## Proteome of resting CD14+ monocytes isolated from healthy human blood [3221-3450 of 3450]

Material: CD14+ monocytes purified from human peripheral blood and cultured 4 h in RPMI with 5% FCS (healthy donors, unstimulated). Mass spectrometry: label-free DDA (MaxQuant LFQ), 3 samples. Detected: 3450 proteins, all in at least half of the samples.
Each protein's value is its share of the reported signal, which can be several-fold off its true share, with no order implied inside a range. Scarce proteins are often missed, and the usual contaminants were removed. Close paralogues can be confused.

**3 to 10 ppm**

| gene name | name |
| --- | --- |
| ACSL3 | Fatty acid CoA ligase Acsl3 |
| ADPRH | ADP-ribosylhydrolase ARH1 |
| ALDH3A2 | Aldehyde dehydrogenase family 3 member A2 |
| AP1G2 | AP-1 complex subunit gamma-like 2 |
| AP1S1 | AP-1 complex subunit sigma-1A |
| ARID3A | AT-rich interactive domain-containing protein 3A |
| ATF7IP | Activating transcription factor 7-interacting protein 1 |
| C9orf72 | Guanine nucleotide exchange factor C9orf72 |
| CLPTM1L | Lipid scramblase CLPTM1L |
| COA4 | Cytochrome c oxidase assembly factor 4 homolog, mitochondrial |
| COMMD10 | COMM domain-containing protein 10 |
| CTDSP1 | Carboxy-terminal domain RNA polymerase II polypeptide A small phosphatase 1 |
| CUL2 | Cullin-2 |
| DAGLB | Diacylglycerol lipase-beta |
| DAZAP2 | DAZ-associated protein 2 |
| DCP1A | mRNA-decapping enzyme 1A |
| DRAP1 | Dr1-associated corepressor |
| EEIG2 | EEIG family member 2 |
| EGLN1 | Egl nine homolog 1 |
| EIF1AD | Probable RNA-binding protein EIF1AD |
| ERCC5 | DNA excision repair protein ERCC-5 |
| FASTKD5 | FAST kinase domain-containing protein 5, mitochondrial |
| FBXO6 | F-box only protein 6 |
| FHIP2A | FHF complex subunit HOOK interacting protein 2A |
| FOXO3 | Forkhead box protein O3 |
| FTO | Alpha-ketoglutarate-dependent dioxygenase FTO |
| FXN | Frataxin, mitochondrial |
| GCC2 | GRIP and coiled-coil domain-containing protein 2 |
| GFER | FAD-linked sulfhydryl oxidase ALR |
| GOLPH3 | Golgi phosphoprotein 3 |
| GPHN | Gephyrin |
| IRAK2 | Interleukin-1 receptor-associated kinase-like 2 |
| ITPRIP | Inositol 1,4,5-trisphosphate receptor-interacting protein |
| KDSR | 3-ketodihydrosphingosine reductase |
| KIF2A | Kinesin-like protein KIF2A |
| MMP8 | Neutrophil collagenase |
| MMS19 | MMS19 nucleotide excision repair protein homolog |
| MRPL10 | Large ribosomal subunit protein uL10m |
| MRPS14 | Small ribosomal subunit protein uS14m |
| MSH6 | DNA mismatch repair protein Msh6 |
| MVB12A | Multivesicular body subunit 12A |
| NIPSNAP3A | Protein NipSnap homolog 3A |
| NR2C2 | Nuclear receptor subfamily 2 group C member 2 |
| NRBF2 | Nuclear receptor-binding factor 2 |
| NUP205 | Nuclear pore complex protein Nup205 |
| PCID2 | PCI domain-containing protein 2 |
| PGGT1B | Geranylgeranyl transferase type-1 subunit beta |
| PPCS | Phosphopantothenate--cysteine ligase |
| PPP1R3D | Protein phosphatase 1 regulatory subunit 3D |
| PSMB3 | Proteasome subunit beta type-3 |
| PTRH2 | Peptidyl-tRNA hydrolase 2, mitochondrial |
| RFC4 | Replication factor C subunit 4 |
| RINL | Ras and Rab interactor-like protein |
| RPRD1A | Regulation of nuclear pre-mRNA domain-containing protein 1A |
| RRP9 | U3 small nucleolar RNA-interacting protein 2 |
| SCRN2 | Secernin-2 |
| SERPINH1 | Serpin H1 |
| SIGIRR | Single Ig IL-1-related receptor |
| SIGLEC10 | Sialic acid-binding Ig-like lectin 10 |
| SPEN | Msx2-interacting protein |
| SRC | Proto-oncogene tyrosine-protein kinase Src |
| SYAP1 | Synapse-associated protein 1 |
| TANGO2 | Transport and Golgi organization protein 2 homolog |
| TPD52 | Tumor protein D52 |
| TRAPPC10 | Trafficking protein particle complex subunit 10 |
| TRIP4 | Activating signal cointegrator 1 |
| UPP1 | Uridine phosphorylase 1 |
| UTP14A | U3 small nucleolar RNA-associated protein 14 homolog A |
| VPS26A | Vacuolar protein sorting-associated protein 26A |
| ZGPAT | Zinc finger CCCH-type with G patch domain-containing protein |

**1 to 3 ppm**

| gene | description |
| --- | --- |
| ACSF2 | Medium-chain acyl-CoA ligase ACSF2, mitochondrial |
| ACY1 | Aminoacylase-1 |
| ADAM17 | Disintegrin and metalloproteinase domain-containing protein 17 |
| AK4 | Adenylate kinase 4, mitochondrial |
| ANTXR2 | Anthrax toxin receptor 2 |
| ARID4B | AT-rich interactive domain-containing protein 4B |
| ARNT | Aryl hydrocarbon receptor nuclear translocator |
| ASCC2 | Activating signal cointegrator 1 complex subunit 2 |
| BCL7C | B-cell CLL/lymphoma 7 protein family member C |
| BCS1L | Mitochondrial chaperone BCS1 |
| BIN1 | Myc box-dependent-interacting protein 1 |
| BNIP1 | Vesicle transport protein SEC20 |
| BPGM | Bisphosphoglycerate mutase |
| C11orf98 | Uncharacterized protein C11orf98 |
| C19orf25 | UPF0449 protein C19orf25 |
| C3 | Complement C3 |
| CACUL1 | CDK2-associated and cullin domain-containing protein 1 |
| CARS2 | Probable cysteine--tRNA ligase, mitochondrial |
| CCM2 | Cerebral cavernous malformations 2 protein |
| CD300E | CMRF35-like molecule 2 |
| CDK9 | Cyclin-dependent kinase 9 |
| CEP250 | Centrosome-associated protein CEP250 |
| CEP43 | Centrosomal protein 43 |
| CIZ1 | Cip1-interacting zinc finger protein |
| CLYBL | Citramalyl-CoA lyase, mitochondrial |
| CMTR1 | Cap-specific mRNA (nucleoside-2'-O-)-methyltransferase 1 |
| COMMD4 | COMM domain-containing protein 4 |
| CRELD2 | Protein disulfide isomerase CRELD2 |
| CUL5 | Cullin-5 |
| CWC27 | Spliceosome-associated protein CWC27 homolog |
| CXCR4 | C-X-C chemokine receptor type 4 |
| CYFIP2 | Cytoplasmic FMR1-interacting protein 2 |
| DAPP1 | Dual adapter for phosphotyrosine and 3-phosphotyrosine and 3-phosphoinositide |
| DENND4C | DENN domain-containing protein 4C |
| DERPC | Decreased expression in renal and prostate cancer protein |
| DHRS1 | Dehydrogenase/reductase SDR family member 1 |
| DHX29 | ATP-dependent RNA helicase DHX29 |
| DHX57 | Putative ATP-dependent RNA helicase DHX57 |
| DNAJB6 | DnaJ homolog subfamily B member 6 |
| DNAJC21 | DnaJ homolog subfamily C member 21 |
| DOHH | Deoxyhypusine hydroxylase |
| ERMP1 | Endoplasmic reticulum metallopeptidase 1 |
| ETV6 | Transcription factor ETV6 |
| EXOC5 | Exocyst complex component 5 |
| EXOSC4 | Exosome complex component RRP41 |
| FAM120B | Constitutive coactivator of peroxisome proliferator-activated receptor gamma |
| FBP2 | Fructose-1,6-bisphosphatase isozyme 2 |
| FNTA | Protein farnesyltransferase/geranylgeranyltransferase type-1 subunit alpha |
| FOSL2 | Fos-related antigen 2 |
| GATAD2B | Transcriptional repressor p66-beta |
| GCC1 | GRIP and coiled-coil domain-containing protein 1 |
| GEMIN2 | Gem-associated protein 2 |
| GID8 | Glucose-induced degradation protein 8 homolog |
| GNPTG | N-acetylglucosamine-1-phosphotransferase subunit gamma |
| GTF2A1 | Transcription initiation factor IIA subunit 1 |
| HDAC4 | Histone deacetylase 4 |
| HDDC3 | Guanosine-3',5'-bis(diphosphate) 3'-pyrophosphohydrolase MESH1 |
| HLA-DQA1 | HLA class II histocompatibility antigen, DQ alpha 1 chain |
| HTRA2 | Serine protease HTRA2, mitochondrial |
| IFIH1 | Interferon-induced helicase C domain-containing protein 1 |
| IFIT1 | Antiviral innate immune response effector IFIT1 |
| IFIT3 | Interferon-induced protein with tetratricopeptide repeats 3 |
| INO80 | Chromatin-remodeling ATPase INO80 |
| INPP1 | Inositol polyphosphate 1-phosphatase |
| INTS4 | Integrator complex subunit 4 |
| IRAK1 | Interleukin-1 receptor-associated kinase 1 |
| ISCU | Iron-sulfur cluster assembly enzyme ISCU |
| JUN | Transcription factor Jun |
| KAT7 | Histone acetyltransferase KAT7 |
| KDM6B | Lysine-specific demethylase 6B |
| KIAA1143 | Uncharacterized protein KIAA1143 |
| LRMDA | Leucine-rich melanocyte differentiation-associated protein |
| LSM1 | U6 snRNA-associated Sm-like protein LSm1 |
| MAP4K2 | Mitogen-activated protein kinase kinase kinase kinase 2 |
| MEAF6 | Chromatin modification-related protein MEAF6 |
| METTL13 | eEF1A lysine and N-terminal methyltransferase |
| MOCS3 | Adenylyltransferase and sulfurtransferase MOCS3 |
| MRPL16 | Large ribosomal subunit protein uL16m |
| MRPL23 | Large ribosomal subunit protein uL23m |
| MTF1 | Metal regulatory transcription factor 1 |
| MTMR9 | Myotubularin-related protein 9 |
| MYBBP1A | Myb-binding protein 1A |
| NDRG2 | Protein NDRG2 |
| NMNAT1 | Nicotinamide/nicotinic acid mononucleotide adenylyltransferase 1 |
| NOC3L | Nucleolar complex protein 3 homolog |
| NPEPL1 | Probable aminopeptidase NPEPL1 |
| NSL1 | Kinetochore-associated protein NSL1 homolog |
| NUDT19 | Acyl-coenzyme A diphosphatase NUDT19 |
| PAIP2 | Polyadenylate-binding protein-interacting protein 2 |
| PAPSS2 | Bifunctional 3'-phosphoadenosine 5'-phosphosulfate synthase 2 |
| PAXBP1 | PAX3- and PAX7-binding protein 1 |
| PCBD2 | Pterin-4-alpha-carbinolamine dehydratase 2 |
| PELO | Protein pelota homolog |
| PHRF1 | PHD and RING finger domain-containing protein 1 |
| PLBD2 | Putative phospholipase B-like 2 |
| PLEKHA2 | Pleckstrin homology domain-containing family A member 2 |
| PLEKHO1 | Pleckstrin homology domain-containing family O member 1 |
| PLXNC1 | Plexin-C1 |
| POLD2 | DNA polymerase delta subunit 2 |
| POM121C/POM121 | Nuclear envelope pore membrane protein POM 121C |
| PRKAG1 | 5'-AMP-activated protein kinase subunit gamma-1 |
| PRKAR2B | cAMP-dependent protein kinase type II-beta regulatory subunit |
| PRKRA | Interferon-inducible double-stranded RNA-dependent protein kinase activator A |
| RFX1 | MHC class II regulatory factor RFX1 |
| RFX5 | DNA-binding protein RFX5 |
| RHBDD1 | Rhomboid-related protein 4 |
| RIPK3 | Receptor-interacting serine/threonine-protein kinase 3 |
| RIT1 | GTP-binding protein Rit1 |
| RREB1 | Ras-responsive element-binding protein 1 |
| RUNX3 | Runt-related transcription factor 3 |
| SAMD1 | Sterile alpha motif domain-containing protein 1 |
| SBNO1 | Protein strawberry notch homolog 1 |
| SCIMP | SLP adapter and CSK-interacting membrane protein |
| SCOC | Short coiled-coil protein |
| SEPTIN11 | Septin-11 |
| SHFL | Shiftless antiviral inhibitor of ribosomal frameshifting protein |
| SIGLEC7 | Sialic acid-binding Ig-like lectin 7 |
| SIRT5 | NAD-dependent protein deacylase sirtuin-5, mitochondrial |
| SMARCAL1 | SWI/SNF-related matrix-associated actin-dependent regulator of chromatin subfamily A-like protein 1 |
| SMG8 | Nonsense-mediated mRNA decay factor SMG8 |
| SNX29 | Sorting nexin-29 |
| SOWAHD | Ankyrin repeat domain-containing protein SOWAHD |
| SRCAP | Helicase SRCAP |
| STAG1 | Cohesin subunit SA-1 |
| STAU2 | Double-stranded RNA-binding protein Staufen homolog 2 |
| STBD1 | Starch-binding domain-containing protein 1 |
| STK39 | STE20/SPS1-related proline-alanine-rich protein kinase |
| SYF2 | Pre-mRNA-splicing factor SYF2 |
| TBC1D23 | TBC1 domain family member 23 |
| TCF20 | Transcription factor 20 |
| TCP10L/CFAP298 | T-complex protein 10A homolog 1 |
| THEM6 | Protein THEM6 |
| TMEM40 | Transmembrane protein 40 |
| TMT1A | Thiol S-methyltransferase TMT1A |
| TOR1AIP2 | Torsin-1A-interacting protein 2 |
| TRAPPC6B | Trafficking protein particle complex subunit 6B |
| TRIQK | Triple QxxK/R motif-containing protein |
| TRMT2A | tRNA (uracil-5-)-methyltransferase homolog A |
| TRMT6 | tRNA (adenine(58)-N(1))-methyltransferase non-catalytic subunit TRM6 |
| TSC1 | Hamartin |
| TUT7 | Terminal uridylyltransferase 7 |
| UBE2Q1 | Ubiquitin-conjugating enzyme E2 Q1 |
| UBE2Z | Ubiquitin-conjugating enzyme E2 Z |
| UBFD1 | Ubiquitin domain-containing protein UBFD1 |
| UTP6 | U3 small nucleolar RNA-associated protein 6 homolog |
| VMA22 | Vacuolar ATPase assembly protein VMA22 |
| VPS51 | Vacuolar protein sorting-associated protein 51 homolog |
| VWF | von Willebrand factor |
| WDR7 | WD repeat-containing protein 7 |
| WDR77 | Methylosome protein WDR77 |
| WIZ | Protein Wiz |
| XRN1 | 5'-3' exoribonuclease 1 |
| XYLB | Xylulose kinase |
| ZFPL1 | Zinc finger protein-like 1 |
| ZMPSTE24 | CAAX prenyl protease 1 homolog |
| ZMYND8 | MYND-type zinc finger-containing chromatin reader ZMYND8 |

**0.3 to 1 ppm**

| gene | protein name |
| --- | --- |
| FBXO30 | F-box only protein 30 |
| SPC24 | Kinetochore protein Spc24 |
| TRMT1 | tRNA (guanine(26)-N(2))-dimethyltransferase |
| WDR36 | WD repeat-containing protein 36 |